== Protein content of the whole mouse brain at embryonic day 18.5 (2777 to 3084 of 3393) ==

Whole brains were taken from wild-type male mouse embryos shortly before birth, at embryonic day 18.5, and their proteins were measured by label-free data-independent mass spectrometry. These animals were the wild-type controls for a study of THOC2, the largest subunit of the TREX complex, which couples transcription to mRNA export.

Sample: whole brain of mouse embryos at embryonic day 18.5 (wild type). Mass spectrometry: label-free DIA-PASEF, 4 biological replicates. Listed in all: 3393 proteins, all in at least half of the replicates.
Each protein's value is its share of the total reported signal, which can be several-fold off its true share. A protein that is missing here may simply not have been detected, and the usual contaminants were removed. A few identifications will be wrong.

rank,gene,protein,abundance (ppm),seen_in
2777,Gria1,Glutamate receptor 1,15,4/4
2778,Kctd8,BTB/POZ domain-containing protein KCTD8,15,4/4
2779,Fnta,Protein farnesyltransferase/geranylgeranyltransferase type-1 subunit alpha,15,3/4
2780,Sparcl1,SPARC-like protein 1,15,3/4
2781,Pigu,GPI-anchor transamidase component PIGU,15,3/4
2782,Akap5,A-kinase anchor protein 5,15,4/4
2783,Commd9,COMM domain-containing protein 9,15,4/4
2784,Micu3,"Calcium uptake protein 3, mitochondrial",15,3/4
2785,Sort1,Sortilin,15,4/4
2786,Cpt1a,"Carnitine O-palmitoyltransferase 1, liver isoform",15,3/4
2787,Sdcbp,Syntenin-1,15,4/4
2788,Rab11fip5,Rab11 family-interacting protein 5,15,4/4
2789,Mtmr9,Myotubularin-related protein 9,15,4/4
2790,Ttc3,E3 ubiquitin-protein ligase TTC3,15,3/4
2791,Pitpnm2,Membrane-associated phosphatidylinositol transfer protein 2,15,3/4
2792,Acadvl,"Very long-chain specific acyl-CoA dehydrogenase, mitochondrial",15,4/4
2793,Rhob,Rho-related GTP-binding protein RhoB,15,3/4
2794,Fhit,Bis(5'-adenosyl)-triphosphatase,15,3/4
2795,Asic1,Acid-sensing ion channel 1,15,4/4
2796,Mpp1,55 kDa erythrocyte membrane protein,15,4/4
2797,Ppm1l,Protein phosphatase 1L,14,3/4
2798,Adgrb1,Adhesion G protein-coupled receptor B1,14,4/4
2799,Vps13c,Intermembrane lipid transfer protein VPS13C,14,4/4
2800,Rgs10,Regulator of G-protein signaling 10,14,4/4
2801,Itih3,Inter-alpha-trypsin inhibitor heavy chain H3,14,3/4
2802,Vipas39,Spermatogenesis-defective protein 39 homolog,14,4/4
2803,Tars3,"Threonine--tRNA ligase 2, cytoplasmic",14,4/4
2804,Cul4a,Cullin-4A,14,4/4
2805,Reps1,RalBP1-associated Eps domain-containing protein 1,14,4/4
2806,Cntnap2,Contactin-associated protein-like 2,14,4/4
2807,Crat,Carnitine O-acetyltransferase,14,3/4
2808,Arhgap5,Rho GTPase-activating protein 5,14,3/4
2809,Chchd6,MICOS complex subunit Mic25,14,4/4
2810,Akap9,A-kinase anchor protein 9,14,4/4
2811,Polr2a,DNA-directed RNA polymerase II subunit RPB1,14,4/4
2812,Hecw2,E3 ubiquitin-protein ligase HECW2,14,3/4
2813,Sirt5,"NAD-dependent protein deacylase sirtuin-5, mitochondrial",14,4/4
2814,Vti1a,Vesicle transport through interaction with t-SNAREs homolog 1A,14,3/4
2815,Preb,Guanine nucleotide-exchange factor SEC12,14,4/4
2816,Nudt2,Bis(5'-nucleosyl)-tetraphosphatase [asymmetrical],14,4/4
2817,Epb41,Protein 4.1,14,4/4
2818,Dusp3,Dual specificity protein phosphatase 3,14,4/4
2819,Syt2,Synaptotagmin-2,14,3/4
2820,Dpp9,Dipeptidyl peptidase 9,14,3/4
2821,Hsdl2,Hydroxysteroid dehydrogenase-like protein 2,14,3/4
2822,Dgkz,Diacylglycerol kinase zeta,14,3/4
2823,Chn2,Beta-chimaerin,14,3/4
2824,Apool,MICOS complex subunit Mic27,14,4/4
2825,Mtx2,Metaxin-2,14,3/4
2826,Actl6b,Actin-like protein 6B,14,4/4
2827,Bcap31,B-cell receptor-associated protein 31,14,4/4
2828,Gatb,"Glutamyl-tRNA(Gln) amidotransferase subunit B, mitochondrial",14,3/4
2829,Nid1,Nidogen-1,14,4/4
2830,Psd3,PH and SEC7 domain-containing protein 3,14,4/4
2831,Enah,Protein enabled homolog,14,3/4
2832,Syt12,Synaptotagmin-12,13,2/4
2833,Ufl1,E3 UFM1-protein ligase 1,13,2/4
2834,Cacng8,Voltage-dependent calcium channel gamma-8 subunit,13,4/4
2835,Apc,Adenomatous polyposis coli protein,13,3/4
2836,Vps18,Vacuolar protein sorting-associated protein 18 homolog,13,4/4
2837,FAM120A,Constitutive coactivator of PPAR-gamma-like protein 1,13,3/4
2838,Mrpl23,Large ribosomal subunit protein uL23m,13,3/4
2839,Ddi2,Protein DDI1 homolog 2,13,4/4
2840,Ablim2,Actin-binding LIM protein 2,13,4/4
2841,Agpat3,1-acyl-sn-glycerol-3-phosphate acyltransferase gamma,13,3/4
2842,Washc1,WASH complex subunit 1,13,3/4
2843,Pmm2,Phosphomannomutase 2,13,4/4
2844,Atcay,Caytaxin,13,4/4
2845,Nudt5,ADP-sugar pyrophosphatase,13,4/4
2846,Sh3bgrl2,SH3 domain-binding glutamic acid-rich-like protein 2,13,3/4
2847,Mrpl39,Large ribosomal subunit protein mL39,13,3/4
2848,Dpp10,Inactive dipeptidyl peptidase 10,13,4/4
2849,Nisch,Nischarin,13,3/4
2850,Rundc3a,RUN domain-containing protein 3A,13,4/4
2851,Fn1,Fibronectin,13,4/4
2852,Hccs,Holocytochrome c-type synthase,13,4/4
2853,C2cd4c,C2 calcium-dependent domain-containing protein 4C,13,3/4
2854,C2cd5,C2 domain-containing protein 5,13,3/4
2855,Rad23a,UV excision repair protein RAD23 homolog A,13,3/4
2856,Mrpl9,Large ribosomal subunit protein bL9m,13,4/4
2857,Ca8,Carbonic anhydrase-related protein,13,4/4
2858,Oplah,5-oxoprolinase,13,4/4
2859,Hspg2,Basement membrane-specific heparan sulfate proteoglycan core protein,13,4/4
2860,Slmap,Sarcolemmal membrane-associated protein,13,3/4
2861,Rab39b,Ras-related protein Rab-39B,13,3/4
2862,Plin3,Perilipin-3,13,4/4
2863,Adam22,Disintegrin and metalloproteinase domain-containing protein 22,13,4/4
2864,Poldip2,Polymerase delta-interacting protein 2,13,3/4
2865,Appl2,DCC-interacting protein 13-beta,13,4/4
2866,Syap1,Synapse-associated protein 1,13,4/4
2867,Mapk8,Mitogen-activated protein kinase 8,13,3/4
2868,Hspa12b,Heat shock 70 kDa protein 12B,13,4/4
2869,Ndrg1,Protein NDRG1,13,4/4
2870,Nudt4,Diphosphoinositol polyphosphate phosphohydrolase 2,13,4/4
2871,Gga3,ADP-ribosylation factor-binding protein GGA3,13,4/4
2872,Cacng2,Voltage-dependent calcium channel gamma-2 subunit,13,3/4
2873,Isca1,"Iron-sulfur cluster assembly 1 homolog, mitochondrial",13,4/4
2874,Ntpcr,Cancer-related nucleoside-triphosphatase homolog,13,4/4
2875,Usp24,Ubiquitin carboxyl-terminal hydrolase 24,13,4/4
2876,Slc4a10,Sodium-driven chloride bicarbonate exchanger,13,3/4
2877,Rock2,Rho-associated protein kinase 2,13,4/4
2878,Lrrfip1,Leucine-rich repeat flightless-interacting protein 1,13,4/4
2879,Abhd16a,Phosphatidylserine lipase ABHD16A,13,4/4
2880,Commd8,COMM domain-containing protein 8,13,4/4
2881,Rbm4b,RNA-binding protein 4B,13,4/4
2882,Gltp,Glycolipid transfer protein,13,4/4
2883,Nrp1,Neuropilin-1,13,4/4
2884,Q9CYI0,Protein Njmu-R1,13,3/4
2885,Pdpk1,3-phosphoinositide-dependent protein kinase 1,13,4/4
2886,Mtco1,Cytochrome c oxidase subunit 1,13,3/4
2887,Sv2b,Synaptic vesicle glycoprotein 2B,13,4/4
2888,Srr,Serine racemase,13,4/4
2889,Srpra,Signal recognition particle receptor subunit alpha,12,3/4
2890,Adpgk,ADP-dependent glucokinase,12,4/4
2891,Dnmt1,DNA (cytosine-5)-methyltransferase 1,12,4/4
2892,Strn,Striatin,12,4/4
2893,Golt1b,Vesicle transport protein GOT1B,12,3/4
2894,Fuom,Fucose mutarotase,12,3/4
2895,Tprg1l,Tumor protein p63-regulated gene 1-like protein,12,3/4
2896,Mrps23,Small ribosomal subunit protein mS23,12,4/4
2897,Rabgef1,Rab5 GDP/GTP exchange factor,12,3/4
2898,Myh14,Myosin-14,12,4/4
2899,Ccdc88a,Girdin,12,4/4
2900,Nup214,Nuclear pore complex protein Nup214,12,4/4
2901,Larp6,La-related protein 6,12,4/4
2902,Vps13a,Intermembrane lipid transfer protein VPS13A,12,2/4
2903,Cbr4,3-oxoacyl-[acyl-carrier-protein] reductase,12,4/4
2904,Vps33a,Vacuolar protein sorting-associated protein 33A,12,3/4
2905,Usp11,Ubiquitin carboxyl-terminal hydrolase 11,12,3/4
2906,Acp2,Lysosomal acid phosphatase,12,3/4
2907,Lamb1,Laminin subunit beta-1,12,2/4
2908,Ppp6r2,Serine/threonine-protein phosphatase 6 regulatory subunit 2,12,4/4
2909,Tmx3,Protein disulfide-isomerase TMX3,12,4/4
2910,Sparc,SPARC,12,4/4
2911,Ephx1,Epoxide hydrolase 1,12,2/4
2912,Mettl16,RNA N(6)-adenosine-methyltransferase METTL16,12,3/4
2913,Nptxr,Neuronal pentraxin receptor,12,4/4
2914,Mrpl44,Large ribosomal subunit protein mL44,12,3/4
2915,Nup107,Nuclear pore complex protein Nup107,12,4/4
2916,Commd3,COMM domain-containing protein 3,12,3/4
2917,Opa3,Optic atrophy 3 protein homolog,12,3/4
2918,Arfgef2,Brefeldin A-inhibited guanine nucleotide-exchange protein 2,12,4/4
2919,Tkfc,Triokinase/FMN cyclase,12,4/4
2920,Ndufs5,NADH dehydrogenase [ubiquinone] iron-sulfur protein 5,12,4/4
2921,Rasa3,Ras GTPase-activating protein 3,12,4/4
2922,Cyp46a1,Cholesterol 24-hydroxylase,12,3/4
2923,Dip2a,Disco-interacting protein 2 homolog A,12,4/4
2924,Tpp1,Tripeptidyl-peptidase 1,12,3/4
2925,Atp6v1g2,V-type proton ATPase subunit G 2,12,4/4
2926,Slc4a7,Sodium bicarbonate cotransporter 3,12,4/4
2927,Pde2a,"cGMP-dependent 3',5'-cyclic phosphodiesterase",12,4/4
2928,Sap18,Histone deacetylase complex subunit SAP18,11,3/4
2929,Pde12,"2',5'-phosphodiesterase 12",11,3/4
2930,Adam10,Disintegrin and metalloproteinase domain-containing protein 10,11,3/4
2931,Trappc12,Trafficking protein particle complex subunit 12,11,2/4
2932,Ppm1h,Protein phosphatase 1H,11,3/4
2933,Sh3glb2,Endophilin-B2,11,4/4
2934,Plxnd1,Plexin-D1,11,2/4
2935,Polr2d,DNA-directed RNA polymerase II subunit RPB4,11,3/4
2936,Ddx50,ATP-dependent RNA helicase DDX50,11,3/4
2937,Exoc6,Exocyst complex component 6,11,4/4
2938,Otud6b,Deubiquitinase OTUD6B,11,4/4
2939,Asap2,"Arf-GAP with SH3 domain, ANK repeat and PH domain-containing protein 2",11,4/4
2940,Kdsr,3-ketodihydrosphingosine reductase,11,3/4
2941,Pkp4,Plakophilin-4,11,2/4
2942,Chm,Rab proteins geranylgeranyltransferase component A 1,11,3/4
2943,Mrpl37,Large ribosomal subunit protein mL37,11,4/4
2944,Mast1,Microtubule-associated serine/threonine-protein kinase 1,11,4/4
2945,Scyl1,N-terminal kinase-like protein,11,4/4
2946,Trappc1,Trafficking protein particle complex subunit 1,11,4/4
2947,Omg,Oligodendrocyte-myelin glycoprotein,11,4/4
2948,Aqp4,Aquaporin-4,11,3/4
2949,Zfr,Zinc finger RNA-binding protein,11,4/4
2950,Plxna2,Plexin-A2,11,4/4
2951,Fmo1,Flavin-containing monooxygenase 1,11,3/4
2952,Pef1,Peflin,11,4/4
2953,Cops9,COP9 signalosome complex subunit 9,11,3/4
2954,Osbpl1a,Oxysterol-binding protein-related protein 1,11,4/4
2955,Esyt2,Extended synaptotagmin-2,11,4/4
2956,Spcs3,Signal peptidase complex subunit 3,11,4/4
2957,Washc2,WASH complex subunit 2,11,3/4
2958,Slc16a1,Monocarboxylate transporter 1,11,3/4
2959,Spryd4,SPRY domain-containing protein 4,11,3/4
2960,Yif1b,Protein YIF1B,11,4/4
2961,Polr2g,DNA-directed RNA polymerase II subunit RPB7,11,3/4
2962,Acsf3,"Malonate--CoA ligase ACSF3, mitochondrial",11,3/4
2963,Chga,Chromogranin-A,10,2/4
2964,Pdpr,"Pyruvate dehydrogenase phosphatase regulatory subunit, mitochondrial",10,4/4
2965,Nefh,Neurofilament heavy polypeptide,10,4/4
2966,Hat1,Histone acetyltransferase type B catalytic subunit,10,4/4
2967,Tpd52l1,Tumor protein D53,10,3/4
2968,Timm10b,Mitochondrial import inner membrane translocase subunit Tim10 B,10,4/4
2969,Sgsm1,Small G protein signaling modulator 1,10,4/4
2970,Adar,Double-stranded RNA-specific adenosine deaminase,10,3/4
2971,Sacm1l,Phosphatidylinositol-3-phosphatase SAC1,10,4/4
2972,Mrps25,Small ribosomal subunit protein mS25,10,2/4
2973,Atl3,Atlastin-3,10,3/4
2974,Ubac1,Ubiquitin-associated domain-containing protein 1,10,3/4
2975,Acox3,Peroxisomal acyl-coenzyme A oxidase 3,10,3/4
2976,Vrk1,Serine/threonine-protein kinase VRK1,10,3/4
2977,Faah,Fatty-acid amide hydrolase 1,10,4/4
2978,Cpne6,Copine-6,10,4/4
2979,Ubxn6,UBX domain-containing protein 6,10,4/4
2980,Gprin3,G protein-regulated inducer of neurite outgrowth 3,10,4/4
2981,Tjp2,Tight junction protein 2,10,3/4
2982,Trappc11,Trafficking protein particle complex subunit 11,10,2/4
2983,Scfd2,Sec1 family domain-containing protein 2,10,3/4
2984,Pelo,Protein pelota homolog,10,2/4
2985,Mcam,Cell surface glycoprotein MUC18,10,3/4
2986,Cacnb4,Voltage-dependent L-type calcium channel subunit beta-4,9.9,4/4
2987,Cdh11,Cadherin-11,9.9,3/4
2988,Armcx2,Armadillo repeat-containing X-linked protein 2,9.9,4/4
2989,Sec61a1,Protein transport protein Sec61 subunit alpha isoform 1,9.9,3/4
2990,Arhgap26,Rho GTPase-activating protein 26,9.9,4/4
2991,Cbln1,Cerebellin-1,9.9,4/4
2992,Smcr8,Guanine nucleotide exchange protein SMCR8,9.9,2/4
2993,Arhgap44,Rho GTPase-activating protein 44,9.8,3/4
2994,Mms19,MMS19 nucleotide excision repair protein homolog,9.7,3/4
2995,Washc5,WASH complex subunit 5,9.7,3/4
2996,Bcs1l,Mitochondrial chaperone BCS1,9.7,4/4
2997,Cit,Citron Rho-interacting kinase,9.7,4/4
2998,Serpina6,Corticosteroid-binding globulin,9.6,2/4
2999,Grin2b,"Glutamate receptor ionotropic, NMDA 2B",9.6,3/4
3000,Lrrc8a,Volume-regulated anion channel subunit LRRC8A,9.6,4/4
3001,Fry,Protein furry homolog,9.6,3/4
3002,Scrn3,Secernin-3,9.6,2/4
3003,Tubgcp2,Gamma-tubulin complex component 2,9.5,2/4
3004,Cryl1,Lambda-crystallin homolog,9.5,3/4
3005,Rims3,Regulating synaptic membrane exocytosis protein 3,9.5,3/4
3006,Serpinc1,Antithrombin-III,9.5,3/4
3007,Dtymk,Thymidylate kinase,9.5,4/4
3008,Anpep,Aminopeptidase N,9.4,3/4
3009,Avl9,Late secretory pathway protein AVL9 homolog,9.4,3/4
3010,Lsm14a,Protein LSM14 homolog A,9.4,3/4
3011,Ylpm1,YLP motif-containing protein 1,9.3,4/4
3012,Agfg1,Arf-GAP domain and FG repeat-containing protein 1,9.3,4/4
3013,Pltp,Phospholipid transfer protein,9.3,3/4
3014,Ube2g1,Ubiquitin-conjugating enzyme E2 G1,9.3,3/4
3015,Blvrb,Flavin reductase (NADPH),9.3,3/4
3016,Sec63,Translocation protein SEC63 homolog,9.3,3/4
3017,Tns3,Tensin-3,9.2,3/4
3018,Ncoa6,Nuclear receptor coactivator 6,9.2,3/4
3019,Ppp2r2c,Serine/threonine-protein phosphatase 2A 55 kDa regulatory subunit B gamma isoform,9.2,3/4
3020,Ptma,Prothymosin alpha,9.2,4/4
3021,Hagh,"Hydroxyacylglutathione hydrolase, mitochondrial",9.1,4/4
3022,Lrsam1,E3 ubiquitin-protein ligase LRSAM1,9.1,2/4
3023,Slc4a8,Electroneutral sodium bicarbonate exchanger 1,9.1,3/4
3024,Tsc2,Tuberin,9.1,4/4
3025,Hectd1,E3 ubiquitin-protein ligase HECTD1,9.1,3/4
3026,Micu1,"Calcium uptake protein 1, mitochondrial",9,4/4
3027,Ccdc43,Coiled-coil domain-containing protein 43,9,3/4
3028,Apbb1,Amyloid beta precursor protein binding family B member 1,9,3/4
3029,Kcnab2,Voltage-gated potassium channel subunit beta-2,9,4/4
3030,Zyx,Zyxin,9,3/4
3031,Ankrd28,Serine/threonine-protein phosphatase 6 regulatory ankyrin repeat subunit A,8.9,3/4
3032,Unc13a,Protein unc-13 homolog A,8.9,4/4
3033,Sec11c,Signal peptidase complex catalytic subunit SEC11C,8.9,3/4
3034,Amer2,APC membrane recruitment protein 2,8.8,4/4
3035,Ppp1r1b,Protein phosphatase 1 regulatory subunit 1B,8.8,3/4
3036,Ehd4,EH domain-containing protein 4,8.8,3/4
3037,C2cd2l,Phospholipid transfer protein C2CD2L,8.8,4/4
3038,Impact,Protein IMPACT,8.7,4/4
3039,Rps6ka1,Ribosomal protein S6 kinase alpha-1,8.7,3/4
3040,Zyg11b,Protein zyg-11 homolog B,8.7,4/4
3041,Stim1,Stromal interaction molecule 1,8.7,3/4
3042,Sf3a2,Splicing factor 3A subunit 2,8.7,3/4
3043,Gns,N-acetylglucosamine-6-sulfatase,8.6,3/4
3044,Sphkap,A-kinase anchor protein SPHKAP,8.6,2/4
3045,Mcfd2,Multiple coagulation factor deficiency protein 2 homolog,8.6,2/4
3046,Tpm2,Tropomyosin beta chain,8.6,3/4
3047,Ica1,Islet cell autoantigen 1,8.6,2/4
3048,Pon2,Serum paraoxonase/arylesterase 2,8.5,3/4
3049,Rbm10,RNA-binding protein 10,8.5,4/4
3050,Rhot2,Mitochondrial Rho GTPase 2,8.5,4/4
3051,Gstm2,Glutathione S-transferase Mu 2,8.4,4/4
3052,Guk1,Guanylate kinase,8.4,3/4
3053,Vamp4,Vesicle-associated membrane protein 4,8.3,4/4
3054,Ppp2r5a,Serine/threonine-protein phosphatase 2A 56 kDa regulatory subunit alpha isoform,8.3,2/4
3055,Vps37c,Vacuolar protein sorting-associated protein 37C,8.3,3/4
3056,Cacna1e,Voltage-dependent R-type calcium channel subunit alpha-1E,8.2,3/4
3057,Slc25a42,Mitochondrial coenzyme A transporter SLC25A42,8.2,3/4
3058,Tanc2,Protein TANC2,8.2,4/4
3059,Rph3a,Rabphilin-3A,8.1,4/4
3060,Mb21d2,Nucleotidyltransferase MB21D2,8.1,2/4
3061,Glmn,Glomulin,8.1,2/4
3062,Gfap,Glial fibrillary acidic protein,8.1,4/4
3063,Ap3s2,AP-3 complex subunit sigma-2,8.1,3/4
3064,Tubg1,Tubulin gamma-1 chain,8.1,3/4
3065,Grm7,Metabotropic glutamate receptor 7,8.1,3/4
3066,Ccdc134,Coiled-coil domain-containing protein 134,8,3/4
3067,Arfgef3,Brefeldin A-inhibited guanine nucleotide-exchange protein 3,8,4/4
3068,Snx7,Sorting nexin-7,8,4/4
3069,Tcerg1,Transcription elongation regulator 1,8,3/4
3070,Tnks1bp1,182 kDa tankyrase-1-binding protein,7.9,3/4
3071,Prkci,Protein kinase C iota type,7.8,2/4
3072,Miga2,Mitoguardin 2,7.8,2/4
3073,Kifbp,KIF-binding protein,7.8,2/4
3074,Ca4,Carbonic anhydrase 4,7.8,3/4
3075,Cd9,CD9 antigen,7.8,4/4
3076,Kcna2,Potassium voltage-gated channel subfamily A member 2,7.8,3/4
3077,Golga2,Golgin subfamily A member 2,7.8,3/4
3078,Adck1,AarF domain-containing protein kinase 1,7.7,3/4
3079,Seh1l,Nucleoporin SEH1,7.7,4/4
3080,Pex14,Peroxisomal membrane protein PEX14,7.7,4/4
3081,Tpmt,Thiopurine S-methyltransferase,7.7,3/4
3082,Crtac1,Cartilage acidic protein 1,7.6,2/4
3083,Eefsec,Selenocysteine-specific elongation factor,7.6,2/4
3084,Elmod1,ELMO domain-containing protein 1,7.6,4/4